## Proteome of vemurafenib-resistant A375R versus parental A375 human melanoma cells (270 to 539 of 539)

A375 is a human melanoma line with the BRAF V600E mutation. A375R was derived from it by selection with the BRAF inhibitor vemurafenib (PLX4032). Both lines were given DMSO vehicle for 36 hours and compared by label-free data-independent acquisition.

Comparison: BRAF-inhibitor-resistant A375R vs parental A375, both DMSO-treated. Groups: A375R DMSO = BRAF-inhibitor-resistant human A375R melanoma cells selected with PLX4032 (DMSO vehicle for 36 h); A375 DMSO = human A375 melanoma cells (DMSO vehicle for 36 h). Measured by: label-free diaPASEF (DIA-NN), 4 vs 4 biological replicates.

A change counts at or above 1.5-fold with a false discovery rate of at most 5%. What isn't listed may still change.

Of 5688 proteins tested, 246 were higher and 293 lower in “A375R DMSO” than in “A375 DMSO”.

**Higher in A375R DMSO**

| gene name | protein name | fold change | q |
| --- | --- | --- | --- |
| SELENOT | Thioredoxin reductase-like selenoprotein T | 1.8× | 6e-06 |
| HMGN5 | High mobility group nucleosome-binding domain-containing protein 5 | 1.8× | 0.0001 |
| NT5E | 5'-nucleotidase | 1.8× | 1e-06 |
| SEC11C | Signal peptidase complex catalytic subunit SEC11C | 1.8× | 4e-06 |
| DHFR | Dihydrofolate reductase | 1.8× | 6e-06 |
| SCOC | Short coiled-coil protein | 1.8× | 8e-05 |
| BRWD1 | Bromodomain and WD repeat-containing protein 1 | 1.8× | 0.03 |
| CYB5R2 | NADH-cytochrome b5 reductase 2 | 1.8× | 6e-06 |
| MED18 | Mediator of RNA polymerase II transcription subunit 18 | 1.8× | 0.0004 |
| CMAS | N-acylneuraminate cytidylyltransferase | 1.8× | 9e-07 |
| PRAME | Melanoma antigen preferentially expressed in tumors | 1.8× | 0.008 |
| SERPINE2 | Glia-derived nexin | 1.8× | 4e-07 |
| RBM3 | RNA-binding protein 3 | 1.8× | 0.001 |
| MCFD2 | Multiple coagulation factor deficiency protein 2 | 1.8× | 7e-05 |
| ATP9A | Probable phospholipid-transporting ATPase IIA | 1.8× | 0.03 |
| DGKA | Diacylglycerol kinase alpha | 1.8× | 0.004 |
| ABCG2 | Broad substrate specificity ATP-binding cassette transporter ABCG2 | 1.8× | 0.03 |
| TCAF1 | TRPM8 channel-associated factor 1 | 1.8× | 6e-05 |
| RAB43 | Ras-related protein Rab-43 | 1.8× | 0.003 |
| SLC9A6 | Sodium/hydrogen exchanger 6 | 1.8× | 0.001 |
| CYRIB | CYFIP-related Rac1 interactor B | 1.8× | 4e-06 |
| CD44 | CD44 antigen | 1.8× | 4e-07 |
| ECT2 | Protein ECT2 | 1.8× | 0.002 |
| ENO2 | Gamma-enolase | 1.7× | 4e-06 |
| EPHA2 | Ephrin type-A receptor 2 | 1.7× | 2e-06 |
| NUDCD1 | NudC domain-containing protein 1 | 1.7× | 2e-06 |
| EMC4 | ER membrane protein complex subunit 4 | 1.7× | 4e-06 |
| LRP1 | Prolow-density lipoprotein receptor-related protein 1 | 1.7× | 0.0001 |
| LDLR | Low-density lipoprotein receptor | 1.7× | 7e-06 |
| MYADM | Myeloid-associated differentiation marker | 1.7× | 0.0002 |
| TRIM11 | E3 ubiquitin-protein ligase TRIM11 | 1.7× | 0.002 |
| S100A10 | Protein S100-A10 | 1.7× | 1e-05 |
| CLIP2 | CAP-Gly domain-containing linker protein 2 | 1.7× | 0.008 |
| BAIAP2 | BAR/IMD domain-containing adapter protein 2 | 1.7× | 1e-05 |
| CADM4 | Cell adhesion molecule 4 | 1.7× | 9e-05 |
| AFDN | Afadin | 1.7× | 0.007 |
| NRP2 | Neuropilin-2 | 1.7× | 0.0003 |
| KCTD10 | BTB/POZ domain-containing adapter for CUL3-mediated RhoA degradation protein 3 | 1.7× | 0.0004 |
| ANAPC16 | Anaphase-promoting complex subunit 16 | 1.7× | 0.002 |
| PFN2 | Profilin-2 | 1.7× | 9e-07 |
| TCAF2 | TRPM8 channel-associated factor 2 | 1.7× | 0.0004 |
| CDC42EP2 | Cdc42 effector protein 2 | 1.7× | 0.01 |
| UBE2T | Ubiquitin-conjugating enzyme E2 T | 1.7× | 1e-05 |
| SH3BGRL3 | SH3 domain-binding glutamic acid-rich-like protein 3 | 1.7× | 2e-06 |
| WNK4 | Serine/threonine-protein kinase WNK4 | 1.7× | 5e-06 |
| ALDOC | Fructose-bisphosphate aldolase C | 1.7× | 1e-06 |
| ITGA5 | Integrin alpha-5 | 1.7× | 6e-06 |
| NEDD4L | E3 ubiquitin-protein ligase NEDD4-like | 1.7× | 1e-05 |
| GDA | Guanine deaminase | 1.7× | 3e-05 |
| HMGCS1 | Hydroxymethylglutaryl-CoA synthase, cytoplasmic | 1.7× | 7e-06 |
| PUS7L | Pseudouridylate synthase PUS7L | 1.7× | 0.02 |
| RNF181 | E3 ubiquitin-protein ligase RNF181 | 1.7× | 0.0001 |
| SLC7A5 | Large neutral amino acids transporter small subunit 1 | 1.7× | 0.0002 |
| RRM2B | Ribonucleoside-diphosphate reductase subunit M2 B | 1.7× | 2e-05 |
| HLA-DRA | HLA class II histocompatibility antigen, DR alpha chain | 1.7× | 0.0005 |
| DAG1 | Dystroglycan 1 | 1.7× | 0.0008 |
| PCYT1A | Choline-phosphate cytidylyltransferase A | 1.7× | 2e-06 |
| GSKIP | GSK3B-interacting protein | 1.7× | 0.0005 |
| HMOX1 | Heme oxygenase 1 | 1.7× | 0.0003 |
| LAGE3 | EKC/KEOPS complex subunit LAGE3 | 1.7× | 0.01 |
| CTSL | Procathepsin L | 1.7× | 0.0002 |
| FAS | Tumor necrosis factor receptor superfamily member 6 | 1.7× | 0.009 |
| NRP1 | Neuropilin-1 | 1.7× | 0.02 |
| SDC1 | Syndecan-1 | 1.7× | 0.0003 |
| FDXR | NADPH:adrenodoxin oxidoreductase, mitochondrial | 1.7× | 6e-06 |
| PLSCR1 | Phospholipid scramblase 1 | 1.7× | 0.005 |
| CAPS | Calcyphosin | 1.6× | 9e-06 |
| LIPA | Lysosomal acid lipase/cholesteryl ester hydrolase | 1.6× | 9e-05 |
| L1RE1 | LINE-1 retrotransposable element ORF1 protein | 1.6× | 4e-06 |
| APOBEC3B | DNA dC->dU-editing enzyme APOBEC-3B | 1.6× | 5e-05 |
| ATG5 | Autophagy protein 5 | 1.6× | 0.002 |
| LMO7 | LIM domain only protein 7 | 1.6× | 0.001 |
| CTSA | Lysosomal protective protein | 1.6× | 8e-06 |
| NUCB1 | Nucleobindin-1 | 1.6× | 3e-06 |
| ARG2 | Arginase-2, mitochondrial | 1.6× | 0.002 |
| LIMD1 | LIM domain-containing protein 1 | 1.6× | 0.006 |
| FXR1 | RNA-binding protein FXR1 | 1.6× | 5e-07 |
| ABRACL | Costars family protein ABRACL | 1.6× | 0.0009 |
| MAGEC2 | Melanoma-associated antigen C2 | 1.6× | 3e-06 |
| SLC3A2 | Amino acid transporter heavy chain SLC3A2 | 1.6× | 2e-06 |
| DHCR24 | Delta(24)-sterol reductase | 1.6× | 4e-06 |
| FERMT1 | Fermitin family homolog 1 | 1.6× | 8e-06 |
| TJP2 | Tight junction protein 2 | 1.6× | 2e-06 |
| CUEDC2 | CUE domain-containing protein 2 | 1.6× | 0.03 |
| TAGLN3 | Transgelin-3 | 1.6× | 9e-05 |
| PAGE5 | P antigen family member 5 | 1.6× | 8e-06 |
| NPC2 | NPC intracellular cholesterol transporter 2 | 1.6× | 6e-05 |
| ANLN | Anillin | 1.6× | 9e-05 |
| HSPA13 | Heat shock 70 kDa protein 13 | 1.6× | 0.0003 |
| PBXIP1 | Pre-B-cell leukemia transcription factor-interacting protein 1 | 1.6× | 9e-05 |
| STX3 | Syntaxin-3 | 1.6× | 0.002 |
| IGSF8 | Immunoglobulin superfamily member 8 | 1.6× | 0.004 |
| GNG12 | Guanine nucleotide-binding protein G(I)/G(S)/G(O) subunit gamma-12 | 1.6× | 2e-05 |
| NUDT16 | U8 snoRNA-decapping enzyme | 1.6× | 2e-05 |
| SIN3B | Paired amphipathic helix protein Sin3b | 1.6× | 0.0002 |
| INPP5K | Inositol polyphosphate 5-phosphatase K | 1.6× | 0.0006 |
| CD74 | HLA class II histocompatibility antigen gamma chain | 1.6× | 0.0003 |
| IQCB1 | IQ calmodulin-binding motif-containing protein 1 | 1.6× | 0.002 |
| ARPC5 | Actin-related protein 2/3 complex subunit 5 | 1.6× | 0.0004 |
| WWTR1 | WW domain-containing transcription regulator protein 1 | 1.6× | 0.0005 |
| CYB5A | Cytochrome b5 | 1.6× | 5e-05 |
| DEPDC7 | DEP domain-containing protein 7 | 1.6× | 0.001 |
| ASAH1 | Acid ceramidase | 1.6× | 0.02 |
| CORO1C | Coronin-1C | 1.6× | 2e-06 |
| POMP | Proteasome maturation protein | 1.5× | 0.01 |
| FAM20B | Glycosaminoglycan xylosylkinase | 1.5× | 0.0004 |
| KRT18 | Keratin, type I cytoskeletal 18 | 1.5× | 0.0001 |
| TMF1 | TATA element modulatory factor | 1.5× | 6e-05 |
| GSTCD | Glutathione S-transferase C-terminal domain-containing protein | 1.5× | 0.003 |
| DSG2 | Desmoglein-2 | 1.5× | 4e-06 |
| MRPL4 | Large ribosomal subunit protein uL4m | 1.5× | 4e-05 |
| SELENON | Selenoprotein N | 1.5× | 0.008 |
| TYMS | Thymidylate synthase | 1.5× | 8e-06 |
| STARD13 | StAR-related lipid transfer protein 13 | 1.5× | 0.0004 |
| OSTM1 | Osteopetrosis-associated transmembrane protein 1 | 1.5× | 0.01 |
| TATDN1 | Deoxyribonuclease TATDN1 | 1.5× | 1e-05 |
| KPNA4 | Importin subunit alpha-3 | 1.5× | 3e-06 |
| LAMP2 | Lysosome-associated membrane glycoprotein 2 | 1.5× | 0.0006 |
| FNDC3B | Fibronectin type III domain-containing protein 3B | 1.5× | 1e-05 |
| COMMD7 | COMM domain-containing protein 7 | 1.5× | 0.0004 |
| TEFM | Transcription elongation factor, mitochondrial | 1.5× | 0.0009 |
| MORF4L2 | Mortality factor 4-like protein 2 | 1.5× | 0.0004 |
| ERLEC1 | Endoplasmic reticulum lectin 1 | 1.5× | 0.001 |
| STXBP1 | Syntaxin-binding protein 1 | 1.5× | 6e-06 |
| IQGAP3 | Ras GTPase-activating-like protein IQGAP3 | 1.5× | 1e-05 |
| NFU1 | NFU1 iron-sulfur cluster scaffold homolog, mitochondrial | 1.5× | 2e-05 |
| PDLIM2 | PDZ and LIM domain protein 2 | 1.5× | 0.0004 |
| ROBO1 | Roundabout homolog 1 | 1.5× | 0.001 |
| POLD4 | DNA polymerase delta subunit 4 | 1.5× | 0.005 |
| HSPB1 | Heat shock protein beta-1 | 1.5× | 2e-05 |
| IKBIP | Inhibitor of nuclear factor kappa-B kinase-interacting protein | 1.5× | 2e-05 |
| CLN5 | Bis(monoacylglycero)phosphate synthase CLN5 | 1.5× | 0.004 |
| RNASEL | 2-5A-dependent ribonuclease | 1.5× | 0.002 |

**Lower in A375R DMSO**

| symbol | protein name | fold change | q |
| --- | --- | --- | --- |
| MAK16 | Protein MAK16 homolog | 1.7× | 6e-06 |
| MTHFS | 5-formyltetrahydrofolate cyclo-ligase | 1.7× | 0.0001 |
| BNIP2 | BCL2/adenovirus E1B 19 kDa protein-interacting protein 2 | 1.7× | 0.0004 |
| IGF1R | Insulin-like growth factor 1 receptor | 1.7× | 0.0001 |
| MAP3K1 | Mitogen-activated protein kinase kinase kinase 1 | 1.7× | 0.009 |
| AP5Z1 | AP-5 complex subunit zeta-1 | 1.7× | 0.01 |
| CTDSPL2 | CTD small phosphatase-like protein 2 | 1.7× | 1e-05 |
| RMDN3 | Regulator of microtubule dynamics protein 3 | 1.7× | 4e-05 |
| DFFB | DNA fragmentation factor subunit beta | 1.7× | 0.0001 |
| TP53BP1 | TP53-binding protein 1 | 1.7× | 2e-06 |
| KMT2B | Histone-lysine N-methyltransferase 2B | 1.7× | 0.01 |
| PDIA5 | Protein disulfide-isomerase A5 | 1.7× | 0.004 |
| DCAF6 | DDB1- and CUL4-associated factor 6 | 1.7× | 0.0004 |
| SOX5 | Transcription factor SOX-5 | 1.7× | 6e-06 |
| CIAO2A | Cytosolic iron-sulfur assembly component 2A | 1.7× | 0.0004 |
| UGGT2 | UDP-glucose:glycoprotein glucosyltransferase 2 | 1.7× | 0.02 |
| NDRG2 | Protein NDRG2 | 1.7× | 0.0002 |
| RILPL1 | RILP-like protein 1 | 1.7× | 0.002 |
| NUDT3 | Diphosphoinositol polyphosphate phosphohydrolase 1 | 1.7× | 6e-06 |
| HEATR6 | HEAT repeat-containing protein 6 | 1.7× | 4e-05 |
| LIMCH1 | LIM and calponin homology domains-containing protein 1 | 1.7× | 4e-05 |
| KIF21A | Kinesin-like protein KIF21A | 1.7× | 0.0004 |
| TMT1B | Thiol S-methyltransferase TMT1B | 1.7× | 1e-05 |
| ANKRD16 | Ankyrin repeat domain-containing protein 16 | 1.7× | 0.009 |
| MPI | Mannose-6-phosphate isomerase | 1.7× | 2e-05 |
| TRA2A | Transformer-2 protein homolog alpha | 1.7× | 0.003 |
| TRIB3 | Tribbles homolog 3 | 1.7× | 0.01 |
| SLC6A15 | Sodium-dependent neutral amino acid transporter B(0)AT2 | 1.6× | 1e-05 |
| CSK | Tyrosine-protein kinase CSK | 1.6× | 1e-06 |
| C2orf49 | Ashwin | 1.6× | 0.001 |
| PKP4 | Plakophilin-4 | 1.6× | 0.004 |
| SH3PXD2B | SH3 and PX domain-containing protein 2B | 1.6× | 3e-05 |
| SELENOO | Protein adenylyltransferase SelO, mitochondrial | 1.6× | 0.02 |
| L3HYPDH | Trans-3-hydroxy-L-proline dehydratase | 1.6× | 0.0003 |
| MYO1D | Unconventional myosin-Id | 1.6× | 0.004 |
| CCNY | Cyclin-Y | 1.6× | 0.01 |
| AFAP1 | Actin filament-associated protein 1 | 1.6× | 6e-06 |
| COL4A1 | Collagen alpha-1(IV) chain | 1.6× | 0.0009 |
| LGALS3 | Galectin-3 | 1.6× | 2e-06 |
| TMEM87A | Transmembrane protein 87A | 1.6× | 0.0004 |
| FOCAD | Focadhesin | 1.6× | 7e-05 |
| FBXW9 | F-box/WD repeat-containing protein 9 | 1.6× | 4e-05 |
| DDR2 | Discoidin domain-containing receptor 2 | 1.6× | 0.001 |
| GGT7 | Glutathione hydrolase 7 | 1.6× | 0.0003 |
| SLC35F6 | Solute carrier family 35 member F6 | 1.6× | 0.0008 |
| SVIL | Supervillin | 1.6× | 5e-05 |
| DMXL2 | DmX-like protein 2 | 1.6× | 0.004 |
| EPN2 | Epsin-2 | 1.6× | 0.009 |
| BUB1B | Mitotic checkpoint serine/threonine-protein kinase BUB1 beta | 1.6× | 0.001 |
| USP8 | Ubiquitin carboxyl-terminal hydrolase 8 | 1.6× | 0.0003 |
| LRRC57 | Leucine-rich repeat-containing protein 57 | 1.6× | 0.0001 |
| CBS | Cystathionine beta-synthase | 1.6× | 0.0002 |
| PCMTD2 | Protein-L-isoaspartate O-methyltransferase domain-containing protein 2 | 1.6× | 0.006 |
| PDLIM3 | PDZ and LIM domain protein 3 | 1.6× | 0.0002 |
| BAG1 | BAG family molecular chaperone regulator 1 | 1.6× | 0.0002 |
| FAM8A1 | Protein FAM8A1 | 1.6× | 0.01 |
| SNX7 | Sorting nexin-7 | 1.6× | 0.004 |
| LPCAT3 | Lysophospholipid acyltransferase 5 | 1.6× | 2e-05 |
| RAB28 | Ras-related protein Rab-28 | 1.6× | 0.01 |
| ARHGAP5 | Rho GTPase-activating protein 5 | 1.6× | 0.001 |
| AGRN | Agrin | 1.6× | 0.0002 |
| MAP3K4 | Mitogen-activated protein kinase kinase kinase 4 | 1.6× | 0.002 |
| CRADD | Death domain-containing protein CRADD | 1.6× | 5e-05 |
| TBC1D4 | TBC1 domain family member 4 | 1.6× | 2e-05 |
| CASP7 | Caspase-7 | 1.6× | 0.001 |
| COQ9 | Ubiquinone biosynthesis protein COQ9, mitochondrial | 1.6× | 0.0004 |
| ITPA | Inosine triphosphate pyrophosphatase | 1.6× | 2e-06 |
| VPS16 | Vacuolar protein sorting-associated protein 16 homolog | 1.6× | 3e-06 |
| ZZEF1 | Zinc finger ZZ-type and EF-hand domain-containing protein 1 | 1.6× | 0.002 |
| RSL24D1 | Probable ribosome biogenesis protein RLP24 | 1.6× | 0.0004 |
| SNTB1 | Beta-1-syntrophin | 1.6× | 0.0006 |
| PKP3 | Plakophilin-3 | 1.6× | 0.003 |
| TCF12 | Transcription factor 12 | 1.6× | 3e-05 |
| PITPNC1 | Cytoplasmic phosphatidylinositol transfer protein 1 | 1.6× | 0.0007 |
| SHMT1 | Serine hydroxymethyltransferase, cytosolic | 1.6× | 1e-06 |
| SSH1 | Protein phosphatase Slingshot homolog 1 | 1.6× | 0.0008 |
| AASS | Alpha-aminoadipic semialdehyde synthase, mitochondrial | 1.6× | 0.0002 |
| CNOT2 | CCR4-NOT transcription complex subunit 2 | 1.6× | 0.0003 |
| POLR3H | DNA-directed RNA polymerase III subunit RPC8 | 1.6× | 0.02 |
| NOL4L | Nucleolar protein 4-like | 1.6× | 0.0002 |
| MEX3A | RNA-binding protein MEX3A | 1.6× | 0.01 |
| SNX1 | Sorting nexin-1 | 1.6× | 4e-07 |
| ERRFI1 | ERBB receptor feedback inhibitor 1 | 1.6× | 7e-05 |
| LYSMD2 | LysM and putative peptidoglycan-binding domain-containing protein 2 | 1.6× | 0.0004 |
| CPT1A | Carnitine O-palmitoyltransferase 1, liver isoform | 1.6× | 5e-05 |
| TMEM209 | Transmembrane protein 209 | 1.6× | 0.001 |
| PPCDC | Phosphopantothenoylcysteine decarboxylase | 1.6× | 0.01 |
| AGL | Glycogen debranching enzyme | 1.6× | 4e-05 |
| SHROOM2 | Protein Shroom2 | 1.6× | 0.004 |
| NCS1 | Neuronal calcium sensor 1 | 1.6× | 8e-06 |
| FRMD4A | FERM domain-containing protein 4A | 1.6× | 2e-05 |
| TKFC | Triokinase/FMN cyclase | 1.6× | 4e-06 |
| CYTH2 | Cytohesin-2 | 1.5× | 0.02 |
| YTHDC2 | 3'-5' RNA helicase YTHDC2 | 1.5× | 0.0002 |
| ELMO2 | Engulfment and cell motility protein 2 | 1.5× | 0.001 |
| TENM3 | Teneurin-3 | 1.5× | 0.02 |
| RABL6 | Rab-like protein 6 | 1.5× | 5e-05 |
| GFPT2 | Glutamine--fructose-6-phosphate aminotransferase [isomerizing] 2 | 1.5× | 8e-05 |
| BIRC6 | Dual E2 ubiquitin-conjugating enzyme/E3 ubiquitin-protein ligase BIRC6 | 1.5× | 6e-06 |
| ATL2 | Atlastin-2 | 1.5× | 0.0002 |
| HELZ2 | 3'-5' exoribonuclease HELZ2 | 1.5× | 0.01 |
| ARID1B | AT-rich interactive domain-containing protein 1B | 1.5× | 0.0001 |
| C2CD5 | C2 domain-containing protein 5 | 1.5× | 0.007 |
| DNAAF2 | Protein kintoun | 1.5× | 0.02 |
| SERPINB1 | Leukocyte elastase inhibitor | 1.5× | 1e-05 |
| ADGRG1 | Adhesion G-protein coupled receptor G1 | 1.5× | 0.001 |
| BICD1 | Protein bicaudal D homolog 1 | 1.5× | 0.01 |
| UBE2J2 | Ubiquitin-conjugating enzyme E2 J2 | 1.5× | 0.009 |
| WDR62 | WD repeat-containing protein 62 | 1.5× | 0.004 |
| TMEM63A | Mechanosensitive cation channel TMEM63A | 1.5× | 0.02 |
| AAGAB | Alpha- and gamma-adaptin-binding protein p34 | 1.5× | 0.0005 |
| DNAJC6 | Auxilin | 1.5× | 0.0002 |
| COQ8A | Atypical kinase COQ8A, mitochondrial | 1.5× | 0.0002 |
| MSI2 | RNA-binding protein Musashi homolog 2 | 1.5× | 0.0006 |
| ARHGEF10 | Rho guanine nucleotide exchange factor 10 | 1.5× | 0.02 |
| VPS26B | Vacuolar protein sorting-associated protein 26B | 1.5× | 6e-06 |
| DPYD | Dihydropyrimidine dehydrogenase [NADP(+)] | 1.5× | 0.0004 |
| KYAT3 | Kynurenine--oxoglutarate transaminase 3 | 1.5× | 0.001 |
| STIM1 | Stromal interaction molecule 1 | 1.5× | 0.0003 |
| BLOC1S4 | Biogenesis of lysosome-related organelles complex 1 subunit 4 | 1.5× | 0.002 |
| MSL2 | E3 ubiquitin-protein ligase MSL2 | 1.5× | 0.004 |
| NUDT12 | NAD-capped RNA hydrolase NUDT12 | 1.5× | 0.001 |
| DNAAF5 | Dynein axonemal assembly factor 5 | 1.5× | 4e-06 |
| BCS1L | Mitochondrial chaperone BCS1 | 1.5× | 0.0003 |
| MAPK8 | Mitogen-activated protein kinase 8 | 1.5× | 0.003 |
| AFG2B | ATPase family gene 2 protein homolog B | 1.5× | 0.0001 |
| DNAJC17 | DnaJ homolog subfamily C member 17 | 1.5× | 0.0006 |
| RAB4A | Ras-related protein Rab-4A | 1.5× | 0.0006 |
| AKAP13 | A-kinase anchor protein 13 | 1.5× | 0.0007 |
| WIPF1 | WAS/WASL-interacting protein family member 1 | 1.5× | 0.0008 |
| ADA | Adenosine deaminase | 1.5× | 0.001 |
| HMG20A | High mobility group protein 20A | 1.5× | 0.0009 |
| FIBP | Acidic fibroblast growth factor intracellular-binding protein | 1.5× | 0.002 |
| SLC25A17 | Peroxisomal membrane protein PMP34 | 1.5× | 0.0005 |
| WDR76 | WD repeat-containing protein 76 | 1.5× | 0.03 |
| OXNAD1 | Oxidoreductase NAD-binding domain-containing protein 1 | 1.5× | 0.003 |
| ALAS1 | 5-aminolevulinate synthase, non-specific, mitochondrial | 1.5× | 0.008 |